25-Hydroxyvitamin D3

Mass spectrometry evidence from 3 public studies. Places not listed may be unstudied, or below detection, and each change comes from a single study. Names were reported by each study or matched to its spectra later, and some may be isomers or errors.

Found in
• liver (Mus musculus)  1 study
• blood plasma (Mus musculus)  1 study
• inguinal adipose tissue (Mus musculus)  1 study
• perigonadal adipose tissue (Mus musculus)  1 study